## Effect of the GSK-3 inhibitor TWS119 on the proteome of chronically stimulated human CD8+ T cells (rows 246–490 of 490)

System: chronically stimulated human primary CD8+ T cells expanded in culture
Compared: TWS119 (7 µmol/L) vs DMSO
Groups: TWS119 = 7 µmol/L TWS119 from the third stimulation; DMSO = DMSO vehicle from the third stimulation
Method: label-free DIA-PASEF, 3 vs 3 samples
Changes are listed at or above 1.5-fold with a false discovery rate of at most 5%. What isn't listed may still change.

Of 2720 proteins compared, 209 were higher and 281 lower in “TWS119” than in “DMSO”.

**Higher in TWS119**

| gene name | protein id | description | factor |
| --- | --- | --- | --- |
| GNAI2 | P04899 | Guanine nucleotide-binding protein G(i) subunit alpha-2 | 1.7x |
| MT-ND5 | P03915 | NADH-ubiquinone oxidoreductase chain 5 | 1.7x |
| FN3KRP | Q9HA64 | Ketosamine-3-kinase | 1.7x |
| WASF2 | Q9Y6W5 | Actin-binding protein WASF2 | 1.7x |
| NIPSNAP1 | Q9BPW8 | Protein NipSnap homolog 1 | 1.7x |
| TYMP | P19971 | Thymidine phosphorylase | 1.7x |
| ARHGAP25 | P42331 | Rho GTPase-activating protein 25 | 1.7x |
| COX4I1 | P13073 | Cytochrome c oxidase subunit 4 isoform 1, mitochondrial | 1.7x |
| SDF2L1 | Q9HCN8 | Stromal cell-derived factor 2-like protein 1 | 1.7x |
| AK3 | Q9UIJ7 | GTP:AMP phosphotransferase AK3, mitochondrial | 1.7x |
| NDUFB4 | O95168 | NADH dehydrogenase [ubiquinone] 1 beta subcomplex subunit 4 | 1.7x |
| ERAP2 | Q6P179 | Endoplasmic reticulum aminopeptidase 2 | 1.7x |
| FLOT1 | O75955 | Flotillin-1 | 1.7x |
| NDUFV2 | P19404 | NADH dehydrogenase [ubiquinone] flavoprotein 2, mitochondrial | 1.7x |
| GLOD4 | Q9HC38 | Glyoxalase domain-containing protein 4 | 1.7x |
| UQCRFS1 | P47985 | Cytochrome b-c1 complex subunit Rieske, mitochondrial | 1.6x |
| ATP2B4 | P23634 | Plasma membrane calcium-transporting ATPase 4 | 1.6x |
| GLG1 | Q92896 | Golgi apparatus protein 1 | 1.6x |
| SOD2 | P04179 | Superoxide dismutase [Mn], mitochondrial | 1.6x |
| UQCRC2 | P22695 | Cytochrome b-c1 complex subunit 2, mitochondrial | 1.6x |
| PSME1 | Q06323 | Proteasome activator complex subunit 1 | 1.6x |
| STK4 | Q13043 | Serine/threonine-protein kinase 4 | 1.6x |
| CTH | P32929 | Cystathionine gamma-lyase | 1.6x |
| ARPC5 | O15511 | Actin-related protein 2/3 complex subunit 5 | 1.6x |
| SOD1 | P00441 | Superoxide dismutase [Cu-Zn] | 1.6x |
| HLA-DRB1 | P01911 | HLA class II histocompatibility antigen, DRB1 beta chain | 1.6x |
| HADH | Q16836 | Hydroxyacyl-coenzyme A dehydrogenase, mitochondrial | 1.6x |
| HNRNPH2 | P55795 | Heterogeneous nuclear ribonucleoprotein H2 | 1.6x |
| NDUFS1 | P28331 | NADH-ubiquinone oxidoreductase 75 kDa subunit, mitochondrial | 1.6x |
| PLCG1 | P19174 | 1-phosphatidylinositol 4,5-bisphosphate phosphodiesterase gamma-1 | 1.6x |
| YWHAZ | P63104 | 14-3-3 protein zeta/delta | 1.6x |
| SEC23A | Q15436 | Protein transport protein Sec23A | 1.6x |
| CD47 | Q08722 | Leukocyte surface antigen CD47 | 1.6x |
| PCCB | P05166 | Propionyl-CoA carboxylase beta chain, mitochondrial | 1.6x |
| CAPZA2 | P47755 | F-actin-capping protein subunit alpha-2 | 1.6x |
| ITGB2 | P05107 | Integrin beta-2 | 1.6x |
| ICAM3 | P32942 | Intercellular adhesion molecule 3 | 1.6x |
| ARHGDIA | P52565 | Rho GDP-dissociation inhibitor 1 | 1.6x |
| ARF3/ARF1 | P61204 | ADP-ribosylation factor 3 | 1.6x |
| RHOA | P61586 | Transforming protein RhoA | 1.6x |
| GNPDA1 | P46926 | Glucosamine-6-phosphate deaminase 1 | 1.6x |
| IDH2 | P48735 | Isocitrate dehydrogenase [NADP], mitochondrial | 1.6x |
| ISG15 | P05161 | Ubiquitin-like protein ISG15 | 1.6x |
| CAPN2 | P17655 | Calpain-2 catalytic subunit | 1.6x |
| NPTN | Q9Y639 | Neuroplastin | 1.6x |
| AKR1A1 | P14550 | Aldo-keto reductase family 1 member A1 | 1.6x |
| ATP5MF | P56134 | ATP synthase F(0) complex subunit f, mitochondrial | 1.6x |
| DBNL | Q9UJU6 | Drebrin-like protein | 1.6x |
| VPS29 | Q9UBQ0 | Vacuolar protein sorting-associated protein 29 | 1.6x |
| PSMB9 | P28065 | Proteasome subunit beta type-9 | 1.6x |
| DEF6 | Q9H4E7 | Differentially expressed in FDCP 6 homolog | 1.6x |
| ATP5PO | P48047 | ATP synthase peripheral stalk subunit OSCP, mitochondrial | 1.6x |
| LGALS1 | P09382 | Galectin-1 | 1.6x |
| GLB1 | P16278 | Beta-galactosidase | 1.6x |
| ACADSB | P45954 | Short/branched chain specific acyl-CoA dehydrogenase, mitochondrial | 1.6x |
| ECH1 | Q13011 | Delta(3,5)-Delta(2,4)-dienoyl-CoA isomerase, mitochondrial | 1.6x |
| SLC2A3 | P11169 | Solute carrier family 2, facilitated glucose transporter member 3 | 1.6x |
| LAMTOR2 | Q9Y2Q5 | Ragulator complex protein LAMTOR2 | 1.6x |
| COTL1 | Q14019 | Coactosin-like protein | 1.6x |
| PML | P29590 | Protein PML | 1.5x |
| ZYX | Q15942 | Zyxin | 1.5x |
| COX5A | P20674 | Cytochrome c oxidase subunit 5A, mitochondrial | 1.5x |
| ADH5 | P11766 | Alcohol dehydrogenase class-3 | 1.5x |
| MCCC2 | Q9HCC0 | Methylcrotonoyl-CoA carboxylase beta chain, mitochondrial | 1.5x |
| CAPN1 | P07384 | Calpain-1 catalytic subunit | 1.5x |
| LASP1 | Q14847 | LIM and SH3 domain protein 1 | 1.5x |
| PPIA | P62937 | Peptidyl-prolyl cis-trans isomerase A | 1.5x |
| PGK1 | P00558 | Phosphoglycerate kinase 1 | 1.5x |
| HIBADH | P31937 | 3-hydroxyisobutyrate dehydrogenase, mitochondrial | 1.5x |
| LCK | P06239 | Tyrosine-protein kinase Lck | 1.5x |
| GALM | Q96C23 | Galactose mutarotase | 1.5x |
| CTBP1 | Q13363 | C-terminal-binding protein 1 | 1.5x |
| FLOT2 | Q14254 | Flotillin-2 | 1.5x |
| LAMP1 | P11279 | Lysosome-associated membrane glycoprotein 1 | 1.5x |
| ARF6 | P62330 | ADP-ribosylation factor 6 | 1.5x |
| ENPP4 | Q9Y6X5 | Bis(5'-adenosyl)-triphosphatase ENPP4 | 1.5x |
| MPI | P34949 | Mannose-6-phosphate isomerase | 1.5x |
| ERP29 | P30040 | Endoplasmic reticulum resident protein 29 | 1.5x |
| NUCB2 | P80303 | Nucleobindin-2 | 1.5x |
| NNT | Q13423 | NAD(P) transhydrogenase, mitochondrial | 1.5x |
| DIABLO | Q9NR28 | Diablo IAP-binding mitochondrial protein | 1.5x |
| ECI1 | P42126 | Enoyl-CoA delta isomerase 1, mitochondrial | 1.5x |
| NAE1 | Q13564 | NEDD8-activating enzyme E1 regulatory subunit | 1.5x |
| CAPZB | P47756 | F-actin-capping protein subunit beta | 1.5x |
| NIPSNAP3A | Q9UFN0 | Protein NipSnap homolog 3A | 1.5x |
| ATP2A3 | Q93084 | Sarcoplasmic/endoplasmic reticulum calcium ATPase 3 | 1.5x |

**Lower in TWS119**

| gene | protein id | name | factor |
| --- | --- | --- | --- |
| MRTO4 | Q9UKD2 | mRNA turnover protein 4 homolog | 2.4x |
| GZMB | P10144 | Granzyme B | 2.4x |
| RPL23 | P62829 | Large ribosomal subunit protein uL14 | 2.4x |
| PGAM5 | Q96HS1 | Serine/threonine-protein phosphatase PGAM5, mitochondrial | 2.4x |
| SUPT16H | Q9Y5B9 | FACT complex subunit SPT16 | 2.4x |
| EIF1AX | P47813 | Eukaryotic translation initiation factor 1A, X-chromosomal | 2.4x |
| SRPK1 | Q96SB4 | SRSF protein kinase 1 | 2.4x |
| LRRC59 | Q96AG4 | Leucine-rich repeat-containing protein 59 | 2.4x |
| EIF2S1 | P05198 | Eukaryotic translation initiation factor 2 subunit 1 | 2.4x |
| PTDSS1 | P48651 | Phosphatidylserine synthase 1 | 2.3x |
| ARHGEF2 | Q92974 | Rho guanine nucleotide exchange factor 2 | 2.3x |
| HNRNPA1 | P09651 | Heterogeneous nuclear ribonucleoprotein A1 | 2.3x |
| PES1 | O00541 | Pescadillo homolog | 2.3x |
| LMNA | P02545 | Prelamin-A/C | 2.3x |
| DKC1 | O60832 | H/ACA ribonucleoprotein complex subunit DKC1 | 2.3x |
| C11orf98 | E9PRG8 | Uncharacterized protein C11orf98 | 2.3x |
| FKBP3 | Q00688 | Peptidyl-prolyl cis-trans isomerase FKBP3 | 2.3x |
| LARP1 | Q6PKG0 | La-related protein 1 | 2.3x |
| RPL38 | P63173 | Large ribosomal subunit protein eL38 | 2.2x |
| TRAF1 | Q13077 | TNF receptor-associated factor 1 | 2.2x |
| HNRNPA0 | Q13151 | Heterogeneous nuclear ribonucleoprotein A0 | 2.2x |
| NOP56 | O00567 | Nucleolar protein 56 | 2.2x |
| PABPC1 | P11940 | Polyadenylate-binding protein 1 | 2.2x |
| TRIM25 | Q14258 | E3 ubiquitin/ISG15 ligase TRIM25 | 2.2x |
| GRSF1 | Q12849 | G-rich sequence factor 1 | 2.2x |
| OAS3 | Q9Y6K5 | 2'-5'-oligoadenylate synthase 3 | 2.2x |
| PA2G4 | Q9UQ80 | Proliferation-associated protein 2G4 | 2.2x |
| SRSF9 | Q13242 | Serine/arginine-rich splicing factor 9 | 2.2x |
| FEN1 | P39748 | Flap endonuclease 1 | 2.1x |
| KPNA2 | P52292 | Importin subunit alpha-1 | 2.1x |
| CLUH | O75153 | Clustered mitochondria protein homolog | 2.1x |
| NPM1 | P06748 | Nucleophosmin | 2.1x |
| TNFRSF18 | Q9Y5U5 | Tumor necrosis factor receptor superfamily member 18 | 2.1x |
| NOC4L | Q9BVI4 | Nucleolar complex protein 4 homolog | 2.1x |
| HNRNPDL | O14979 | Heterogeneous nuclear ribonucleoprotein D-like | 2.1x |
| HNRNPAB | Q99729 | Heterogeneous nuclear ribonucleoprotein A/B | 2.1x |
| RBMX | P38159 | RNA-binding motif protein, X chromosome | 2.1x |
| YBX1 | P67809 | Y-box-binding protein 1 | 2x |
| NOP10 | Q9NPE3 | H/ACA ribonucleoprotein complex subunit 3 | 2x |
| NAT10 | Q9H0A0 | RNA cytidine acetyltransferase | 2x |
| PABPC4 | Q13310 | Polyadenylate-binding protein 4 | 2x |
| VASP | P50552 | Vasodilator-stimulated phosphoprotein | 2x |
| EIF2S2 | P20042 | Eukaryotic translation initiation factor 2 subunit 2 | 2x |
| TUBB6 | Q9BUF5 | Tubulin beta-6 chain | 2x |
| EEF1A1 | P68104 | Elongation factor 1-alpha 1 | 2x |
| PTBP1 | P26599 | Polypyrimidine tract-binding protein 1 | 2x |
| RDH10 | Q8IZV5 | Retinol dehydrogenase 10 | 2x |
| TFRC | P02786 | Transferrin receptor protein 1 | 2x |
| H2BC12/H2BC12L/H2BC5/… | O60814 | Histone H2B type 1-K | 1.9x |
| ETF1 | P62495 | Eukaryotic peptide chain release factor subunit 1 | 1.9x |
| RFTN1 | Q14699 | Raftlin | 1.9x |
| HNRNPM | P52272 | Heterogeneous nuclear ribonucleoprotein M | 1.9x |
| SRSF3 | P84103 | Serine/arginine-rich splicing factor 3 | 1.9x |
| EIF2S3 | P41091 | Eukaryotic translation initiation factor 2 subunit 3 | 1.9x |
| MOGS | Q13724 | Mannosyl-oligosaccharide glucosidase | 1.9x |
| SMU1 | Q2TAY7 | WD40 repeat-containing protein SMU1 | 1.9x |
| AAMP | Q13685 | Angio-associated migratory cell protein | 1.9x |
| TBRG4 | Q969Z0 | FAST kinase domain-containing protein 4 | 1.9x |
| FDFT1 | P37268 | Squalene synthase | 1.9x |
| BYSL | Q13895 | Bystin | 1.9x |
| SMARCA5 | O60264 | SWI/SNF-related matrix-associated actin-dependent regulator of chromatin subfamily A member 5 | 1.9x |
| EIF4G1 | Q04637 | Eukaryotic translation initiation factor 4 gamma 1 | 1.9x |
| PCBP2 | Q15366 | Poly(rC)-binding protein 2 | 1.9x |
| UPF1 | Q92900 | Regulator of nonsense transcripts 1 | 1.9x |
| ANKHD1 | Q8IWZ3 | Ankyrin repeat and KH domain-containing protein 1 | 1.9x |
| FXR1 | P51114 | RNA-binding protein FXR1 | 1.9x |
| ILF2 | Q12905 | Interleukin enhancer-binding factor 2 | 1.9x |
| BOP1 | Q14137 | Ribosome biogenesis protein BOP1 | 1.9x |
| H2AC11/H2AC7/H2AC20/… | P0C0S8 | Histone H2A type 1 | 1.8x |
| G3BP2 | Q9UN86 | Ras GTPase-activating protein-binding protein 2 | 1.8x |
| SNRPD3 | P62318 | Small nuclear ribonucleoprotein Sm D3 | 1.8x |
| BUB3 | O43684 | Mitotic checkpoint protein BUB3 | 1.8x |
| DHX9 | Q08211 | ATP-dependent RNA helicase A | 1.8x |
| DNAJA1 | P31689 | DnaJ homolog subfamily A member 1 | 1.8x |
| CDC123 | O75794 | Translation initiation factor eIF2 assembly protein | 1.8x |
| TRMT1 | Q9NXH9 | tRNA (guanine(26)-N(2))-dimethyltransferase | 1.8x |
| USP10 | Q14694 | Ubiquitin carboxyl-terminal hydrolase 10 | 1.8x |
| NACA | E9PAV3 | Nascent polypeptide-associated complex subunit alpha, muscle-specific form | 1.8x |
| NMD3 | Q96D46 | 60S ribosomal export protein NMD3 | 1.8x |
| TMEM97 | Q5BJF2 | Sigma intracellular receptor 2 | 1.8x |
| TMEM33 | P57088 | Transmembrane protein 33 | 1.8x |
| HSPH1 | Q92598 | Heat shock protein 105 kDa | 1.8x |
| GLS | O94925 | Glutaminase kidney isoform, mitochondrial | 1.8x |
| HNRNPA3 | P51991 | Heterogeneous nuclear ribonucleoprotein A3 | 1.8x |
| BCLAF1 | Q9NYF8 | Bcl-2-associated transcription factor 1 | 1.8x |
| RNPS1 | Q15287 | RNA-binding protein with serine-rich domain 1 | 1.8x |
| ACTL6A | O96019 | Actin-like protein 6A | 1.8x |
| MTHFD2 | P13995 | Bifunctional methylenetetrahydrofolate dehydrogenase/cyclohydrolase, mitochondrial | 1.8x |
| DNAJA3 | Q96EY1 | DnaJ homolog subfamily A member 3, mitochondrial | 1.7x |
| SRRM2 | Q9UQ35 | Serine/arginine repetitive matrix protein 2 | 1.7x |
| SYNCRIP | O60506 | Heterogeneous nuclear ribonucleoprotein Q | 1.7x |
| APOBEC3C | Q9NRW3 | DNA dC->dU-editing enzyme APOBEC-3C | 1.7x |
| ATXN2L | Q8WWM7 | Ataxin-2-like protein | 1.7x |
| KIF2A | O00139 | Kinesin-like protein KIF2A | 1.7x |
| ADAR | P55265 | Double-stranded RNA-specific adenosine deaminase | 1.7x |
| TRA2A | Q13595 | Transformer-2 protein homolog alpha | 1.7x |
| ALYREF | Q86V81 | THO complex subunit 4 | 1.7x |
| SRPRB | Q9Y5M8 | Signal recognition particle receptor subunit beta | 1.7x |
| STT3A | P46977 | Dolichyl-diphosphooligosaccharide--protein glycosyltransferase subunit STT3A | 1.7x |
| CDK6 | Q00534 | Cyclin-dependent kinase 6 | 1.7x |
| LIMA1 | Q9UHB6 | LIM domain and actin-binding protein 1 | 1.7x |
| RBM14 | Q96PK6 | RNA-binding protein 14 | 1.7x |
| EIF4A1 | P60842 | Eukaryotic initiation factor 4A-I | 1.7x |
| RECQL | P46063 | ATP-dependent DNA helicase Q1 | 1.7x |
| AIMP2 | Q13155 | Aminoacyl tRNA synthase complex-interacting multifunctional protein 2 | 1.7x |
| CSDE1 | O75534 | Cold shock domain-containing protein E1 | 1.7x |
| ILF3 | Q12906 | Interleukin enhancer-binding factor 3 | 1.7x |
| RBM8A | Q9Y5S9 | RNA-binding protein 8A | 1.7x |
| RANGAP1 | P46060 | Ran GTPase-activating protein 1 | 1.7x |
| KHDRBS1 | Q07666 | KH domain-containing, RNA-binding, signal transduction-associated protein 1 | 1.7x |
| EEF2 | P13639 | Elongation factor 2 | 1.7x |
| RBM39 | Q14498 | RNA-binding protein 39 | 1.7x |
| PRP4K | Q13523 | Serine/threonine-protein kinase PRP4 homolog | 1.6x |
| HK2 | P52789 | Hexokinase-2 | 1.6x |
| DDX6 | P26196 | Probable ATP-dependent RNA helicase DDX6 | 1.6x |
| SRSF5 | Q13243 | Serine/arginine-rich splicing factor 5 | 1.6x |
| BZW2 | Q9Y6E2 | eIF5-mimic protein 1 | 1.6x |
| HNRNPA2B1 | P22626 | Heterogeneous nuclear ribonucleoproteins A2/B1 | 1.6x |
| DDX17 | Q92841 | Probable ATP-dependent RNA helicase DDX17 | 1.6x |
| EIF2A | Q9BY44 | Eukaryotic translation initiation factor 2A | 1.6x |
| POLR1C | O15160 | DNA-directed RNA polymerases I and III subunit RPAC1 | 1.6x |
| HNRNPL | P14866 | Heterogeneous nuclear ribonucleoprotein L | 1.6x |
| AGFG1 | P52594 | Arf-GAP domain and FG repeat-containing protein 1 | 1.6x |
| TRA2B | P62995 | Transformer-2 protein homolog beta | 1.6x |
| EWSR1 | Q01844 | RNA-binding protein EWS | 1.6x |
| CTNNBL1 | Q8WYA6 | Beta-catenin-like protein 1 | 1.6x |
| GSPT1 | P15170 | Eukaryotic peptide chain release factor GTP-binding subunit ERF3A | 1.6x |
| SARNP | P82979 | SAP domain-containing ribonucleoprotein | 1.6x |
| CLNS1A | P54105 | Methylosome subunit pICln | 1.6x |
| ASNS | P08243 | Asparagine synthetase [glutamine-hydrolyzing] | 1.6x |
| FABP5 | Q01469 | Fatty acid-binding protein 5 | 1.6x |
| SRP14 | P37108 | Signal recognition particle 14 kDa protein | 1.6x |
| HNRNPU | Q00839 | Heterogeneous nuclear ribonucleoprotein U | 1.6x |
| SRSF1 | Q07955 | Serine/arginine-rich splicing factor 1 | 1.6x |
| ELAVL1 | Q15717 | ELAV-like protein 1 | 1.6x |
| PPIB | P23284 | Peptidyl-prolyl cis-trans isomerase B | 1.6x |
| SQSTM1 | Q13501 | Sequestosome-1 | 1.6x |
| MAP2K3 | P46734 | Dual specificity mitogen-activated protein kinase kinase 3 | 1.6x |
| HMGB1 | P09429 | High mobility group protein B1 | 1.6x |
| CSNK1A1 | P48729 | Casein kinase I isoform alpha | 1.6x |
| GRWD1 | Q9BQ67 | Glutamate-rich WD repeat-containing protein 1 | 1.6x |
| SRM | P19623 | Spermidine synthase | 1.6x |
| SET | Q01105 | Protein SET | 1.5x |
| SARS1 | P49591 | Serine--tRNA ligase, cytoplasmic | 1.5x |
| JAK3 | P52333 | Tyrosine-protein kinase JAK3 | 1.5x |
| NUP205 | Q92621 | Nuclear pore complex protein Nup205 | 1.5x |
| HNRNPC | P07910 | Heterogeneous nuclear ribonucleoproteins C1/C2 | 1.5x |
| EIF3A | Q14152 | Eukaryotic translation initiation factor 3 subunit A | 1.5x |
| NFKB2 | Q00653 | Nuclear factor NF-kappa-B p100 subunit | 1.5x |
| POLD1 | P28340 | DNA polymerase delta catalytic subunit | 1.5x |
| SLC25A6 | P12236 | ADP/ATP translocase 3 | 1.5x |
| RACK1 | P63244 | Small ribosomal subunit protein RACK1 | 1.5x |
| TNFAIP8 | O95379 | Tumor necrosis factor alpha-induced protein 8 | 1.5x |
| PRPF19 | Q9UMS4 | Pre-mRNA-processing factor 19 | 1.5x |
| TRIM28 | Q13263 | Transcription intermediary factor 1-beta | 1.5x |
| LRRC47 | Q8N1G4 | Leucine-rich repeat-containing protein 47 | 1.5x |
| ATAD3A | Q9NVI7 | ATPase family AAA domain-containing protein 3A | 1.5x |
| SLC1A5 | Q15758 | Neutral amino acid transporter B(0) | 1.5x |
| PSME3 | P61289 | Proteasome activator complex subunit 3 | 1.5x |